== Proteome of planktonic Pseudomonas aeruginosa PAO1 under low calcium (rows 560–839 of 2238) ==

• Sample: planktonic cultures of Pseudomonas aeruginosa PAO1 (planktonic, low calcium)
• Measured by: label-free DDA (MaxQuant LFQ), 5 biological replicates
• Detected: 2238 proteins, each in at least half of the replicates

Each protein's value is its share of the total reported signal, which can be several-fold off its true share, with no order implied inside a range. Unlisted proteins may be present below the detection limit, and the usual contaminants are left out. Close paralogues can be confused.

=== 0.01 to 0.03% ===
Gene	Description
adhC	S-(hydroxymethyl)glutathione dehydrogenase
aguA	Agmatine deiminase
algU	RNA polymerase sigma-H factor
amgR	DNA-binding dual transcriptional regulator OmpR
anr	Transcriptional activator protein anr
aotP	Arginine/ornithine transport ATP-binding protein AotP
apaG	Protein ApaG
apeB	Probable M18 family aminopeptidase 2
aroC	Chorismate synthase
aruG	Arginine N-succinyltransferase subunit beta
astA	Arginine N-succinyltransferase subunit alpha
astD	N-succinylglutamate 5-semialdehyde dehydrogenase
betA	Oxygen-dependent choline dehydrogenase
bioA	Adenosylmethionine-8-amino-7-oxononanoate aminotransferase
bolA	Morphogene protein BolA
ccoP2	Cbb3-type cytochrome c oxidase subunit
ccoQ2	Cytochrome c oxidase, cbb3-type, CcoQ subunit
cheB1	Protein-glutamate methylesterase/protein-glutamine glutaminase 1
cheY	Chemotaxis protein CheY
chpA	Chemotaxis protein CheA
clpP2	ATP-dependent Clp protease proteolytic subunit 2
cmk	Cytidylate kinase
ctpM	Methyl-accepting chemotaxis protein CtpM
cysA	Sulfate/thiosulfate import ATP-binding protein CysA
cysI	Sulfite reductase
cysK	Cysteine synthase
cysM	Cysteine synthase B
cysNC	Bifunctional enzyme CysN/CysC
dapE	Succinyl-diaminopimelate desuccinylase
dapF	Diaminopimelate epimerase
darP	Dual-action ribosomal maturation protein DarP
davD	Glutarate-semialdehyde dehydrogenase
def	Peptide deformylase
dnaE	DNA polymerase III subunit alpha
dnaX	DNA polymerase III subunit gamma/tau
dsbC	Thiol:disulfide interchange protein
dxs	1-deoxy-D-xylulose-5-phosphate synthase
eco	Ecotin
eda	2-dehydro-3-deoxy-phosphogluconate aldolase
engB	Probable GTP-binding protein EngB
era	GTPase Era
estA	Esterase EstA
fdnG	Formate dehydrogenase-O, major subunit
fdx	2Fe-2S ferredoxin
fimL	Scaffold protein FimL
fleN	Antiactivator FleN
fliS	Flagellar secretion chaperone FliSB
fmt	Methionyl-tRNA formyltransferase
folE2	GTP cyclohydrolase 1 2
fpvA	Ferripyoverdine receptor
ftnA	Bacterial ferritin
ftsY	Signal recognition particle receptor FtsY
gcvT	Aminomethyltransferase
gmhA	Phosphoheptose isomerase
gpsA	Glycerol-3-phosphate dehydrogenase [NAD(P)+]
grx	Glutaredoxin
hemC	Porphobilinogen deaminase
hemE	Uroporphyrinogen decarboxylase
hemF	Oxygen-dependent coproporphyrinogen-III oxidase
hemN	Oxygen-independent coproporphyrinogen III oxidase
hisB	Imidazoleglycerol-phosphate dehydratase
hisC2	Histidinol-phosphate aminotransferase 2
hisD	Histidinol dehydrogenase
hisF1	Imidazole glycerol phosphate synthase subunit hisF1
hisF2	Putative imidazole glycerol phosphate synthase subunit hisF2
hisH1	Imidazole glycerol phosphate synthase subunit HisH 1
hisI	Phosphoribosyl-AMP cyclohydrolase
hitA	Ferric iron-binding periplasmic protein HitA
hscA	Chaperone protein HscA homolog
hslO	33 kDa chaperonin
htpX	Protease HtpX
hupA	DNA-binding protein HU-alpha
ibpA	Heat-shock protein IbpA
ilvA1	L-threonine dehydratase
iscA	Iron-binding protein IscA
ispG	4-hydroxy-3-methylbut-2-en-1-yl diphosphate synthase (flavodoxin)
ispH	4-hydroxy-3-methylbut-2-enyl diphosphate reductase
kdpB	Potassium-transporting ATPase ATP-binding subunit
lipA	Lipoyl synthase
lldD	L-lactate dehydrogenase
lldP	L-lactate permease
lolA	Outer-membrane lipoprotein carrier protein
lptF	Lipotoxon F, LptF
lpxA	Acyl-[acyl-carrier-protein]--UDP-N-acetylglucosamine O-acyltransferase
lpxD	UDP-3-O-acylglucosamine N-acyltransferase
lrp	Leucine-responsive regulatory protein
ltaE	Low specificity L-threonine aldolase
lysA	Diaminopimelate decarboxylase
metZ	O-succinylhomoserine sulfhydrylase
mexB	Multidrug resistance protein MexB
mexD	Efflux pump membrane transporter
miaB	tRNA-2-methylthio-N(6)-dimethylallyladenosine synthase
minE	Cell division topological specificity factor
mnmA	tRNA-specific 2-thiouridylase MnmA
mnmG	tRNA uridine 5-carboxymethylaminomethyl modification enzyme MnmG
moaB2	Molybdenum cofactor biosynthesis protein B
mscL	Large-conductance mechanosensitive channel
mtnA	Methylthioribose-1-phosphate isomerase
mutS	DNA mismatch repair protein MutS
nadA	Quinolinate synthase
nagZ	Beta-hexosaminidase
nirS	Nitrite reductase
nqrC	Na(+)-translocating NADH-quinone reductase subunit C
nqrF	Na(+)-translocating NADH-quinone reductase subunit F
oxyR	OxyR
PA0039	DUF1161 domain-containing protein
PA0102	Carbonic anhydrase
PA0126	Lipoprotein
PA0314	L-cysteine transporter of ABC system FliY
PA0315	DUF4399 domain-containing protein
PA0354	Uncharacterized protein
PA0372	Probable zinc protease
PA0399	Cysteine synthase B
PA0400	Probable cystathionine gamma-lyase
PA0421	Tryptophan 2-monooxygenase
PA0449	HotDog ACOT-type domain-containing protein
PA0508	3-methylmercaptopropionyl-CoA dehydrogenase
PA0563	DUF805 domain-containing protein
PA0659	DUF805 domain-containing protein
PA0664	Polymer-forming cytoskeletal protein
PA0769	DUF4845 domain-containing protein
PA0937	DUF2058 domain-containing protein
PA0943	Dehydrogenase
PA1005	Putative beta-barrel assembly-enhancing protease
PA1009	Glycine cleavage system transcriptional repressor
PA1069	Tetratricopeptide repeat protein
PA1076	Acetyl-CoA carboxylase alpha subunit
PA1228	Uncharacterized protein
PA1440	YecA family protein
PA1520	Probable transcriptional regulator
PA1533	Nucleoid-associated protein PA1533
PA1550	FixH family protein
PA1654	Probable aminotransferase
PA1657	Type VI secretion system contractile sheath small subunit
PA1677	Isochorismatase-like domain-containing protein
PA1746	Macro domain-containing protein
PA1766	ATP-grasp domain-containing protein
PA1772	Putative 4-hydroxy-4-methyl-2-oxoglutarate aldolase
PA1791	Band 7 domain-containing protein
PA1832	Probable protease
PA1964	Probable ATP-binding protein YbiT
PA1969	Peptidase inhibitor I78 family protein
PA2266	Probable cytochrome c
PA2402	Probable non-ribosomal peptide synthetase
PA2410	Metal ABC transporter substrate-binding protein
PA2630	JmjC domain-containing protein
PA2634	Isocitrate lyase
PA2765	Dyp-type peroxidase C-terminal domain-containing protein
PA2770	Uncharacterized isomerase PA2770
PA2828	Glutamate-pyruvate aminotransferase AlaA
PA2971	Large ribosomal RNA subunit accumulation protein YceD
PA2980	UPF0434 protein PA2980
PA3003	Peptidoglycan-binding protein CsiV
PA3021	Lysozyme inhibitor LprI-like N-terminal domain-containing protein
PA3031	Lipoprotein YgdI/YgdR-like SH3-like domain-containing protein
PA3173	Probable short-chain dehydrogenase
PA3189	Probable permease of ABC sugar transporter
PA3255	Phosphoserine phosphatase
PA3313	Solute-binding protein family 3/N-terminal domain-containing protein
PA3440	SMc04008-like domain-containing protein
PA3450	Probable antioxidant protein
PA3466	Probable ATP-dependent RNA helicase
PA3481	Iron-sulfur cluster carrier protein
PA3496	Leucyl-tRNA synthetase
PA3664	ArsC family reductase
PA3674	Lipoprotein
PA3726	YaeQ family protein
PA3804	HTH cro/C1-type domain-containing protein
PA3808	Uncharacterized protein PA3808
PA3925	Probable acyl-CoA thiolase
PA3967	Globin domain-containing protein
PA3979	DUF1820 family protein
PA3981	PhoH-like protein
PA4061	Thioredoxin
PA4292	Phosphate transporter
PA4352	UspA domain-containing protein
PA4372	Imelysin-like domain-containing protein
PA4394	Small-conductance mechanosensitive channel
PA4400	8-oxo-dGTP diphosphatase
PA4426	BON domain-containing protein
PA4454	Mce/MlaD domain-containing protein
PA4458	3-deoxy-D-manno-octulosonate 8-phosphate phosphatase KdsC
PA4489	Alpha-2-macroglobulin homolog
PA4491	DUF2138 domain-containing protein
PA4495	DUF541 domain-containing protein
PA4500	Dipeptide-binding protein
PA4576	endopeptidase La
PA4616	Probable c4-dicarboxylate-binding protein
PA4667	TPR repeat-containing protein PA4667
PA4675	Ferric aerobactin receptor
PA4676	Carbonic anhydrase
PA4699	Uncharacterized protein
PA4842	DUF2333 family protein
PA4961	Histidine kinase
PA4974	Probable outer membrane protein
PA5004	Probable glycosyl transferase
PA5037	SPOR domain-containing protein
PA5148	Probable Fe(2+)-trafficking protein
PA5153	Amino acid (Lysine/arginine/ornithine/histidine/octopine) ABC transporter periplasmic binding protein
PA5225	UPF0149 protein PA5225
PA5232	Multidrug resistance protein MdtA-like alpha-helical hairpin domain-containing protein
PA5258	Heme biosynthesis operon protein HemX
PA5303	RidA family protein
PA5346	HDOD domain-containing protein
PA5435	Probable transcarboxylase subunit
PA5436	Biotin carboxylase
PA5441	Outer membrane assembly lipoprotein YfiO
PA5472	Amino acid abc transporter substrate-binding paat family protein
PA5530	Probable MFS dicarboxylate transporter
panC	Pantothenate synthetase
pcnB	Poly(A) polymerase I
pdxJ	Pyridoxine 5'-phosphate synthase
pepN	Aminopeptidase N
pepP	Xaa-Pro aminopeptidase
pgl	6-phosphogluconolactonase
pheA	Bifunctional chorismate mutase/prephenate dehydratase
pilE	Type IV pilus non-core minor pilin PilE
pilZ	Type 4 fimbrial biogenesis protein PilZ
pncB1	Nicotinate phosphoribosyltransferase 1
pntAA	NAD(P) transhydrogenase subunit alpha part 1
polA	DNA polymerase I
potD	Putrescine/cadaverine-binding protein
ppiA	Peptidyl-prolyl cis-trans isomerase A
ppk	Polyphosphate kinase
ppk2	GDP-polyphosphate phosphotransferase
prc	Periplasmic tail-specific protease
prfC	Peptide chain release factor 3
prlC	oligopeptidase A
prpC	Citrate synthase
psd	Phosphatidylserine decarboxylase proenzyme
pslB	Alginate biosynthesis protein AlgA
pslE	PslE
ptsN	Nitrogen regulatory protein
putP	Sodium/proline symporter
pvdD	Pyoverdine synthetase D
pvdF	phosphoribosylglycinamide formyltransferase 1
pyrB	Aspartate carbamoyltransferase catalytic subunit
pyrD	Dihydroorotate dehydrogenase (quinone)
pyrR	Bifunctional protein PyrR
rbfA	Ribosome-binding factor A
ribA	GTP cyclohydrolase-2
rlmN	Dual-specificity RNA methyltransferase RlmN
rlpA	Endolytic peptidoglycan transglycosylase RlpA
rluD	Ribosomal large subunit pseudouridine synthase D
rmlB	dTDP-glucose 4,6-dehydratase
rmlD	dTDP-4-dehydrorhamnose reductase
rnc	Ribonuclease 3
rnr	Ribonuclease R
roxR	RoxR
rph	Ribonuclease PH
rsmG	Ribosomal RNA small subunit methyltransferase G
ruvA	Holliday junction branch migration complex subunit RuvA
sbp	Sulfate-binding protein
selD	Selenide, water dikinase
smpB	SsrA-binding protein
soj	Chromosome partitioning protein Soj
speA	Biosynthetic arginine decarboxylase
speC	ornithine decarboxylase
speD	S-adenosylmethionine decarboxylase proenzyme
speE1	Polyamine aminopropyltransferase 1
spuE	Spermidine-binding periplasmic protein SpuE
spuF	Spermidine/putrescine import ATP-binding protein PotA
spuI	Probable glutamine synthetase
tal	Transaldolase
tgt	Queuine tRNA-ribosyltransferase
thrH	Phosphoserine phosphatase ThrH
thyA	Thymidylate synthase
tolR	Tol-Pal system protein TolR
trkA	Trk system potassium uptake protein TrkA
trmB	tRNA (guanine-N(7)-)-methyltransferase
trmJ	tRNA (cytidine/uridine-2'-O-)-methyltransferase TrmJ
trpA	Tryptophan synthase alpha chain
truB	tRNA pseudouridine synthase B
ubiE	Ubiquinone/menaquinone biosynthesis C-methyltransferase UbiE
uup	ATP-binding protein Uup
uvrA	UvrABC system protein A
xseA	Exodeoxyribonuclease 7 large subunit
zapE	Cell division protein ZapE
zipA	Cell division protein ZipA
zwf	Glucose-6-phosphate 1-dehydrogenase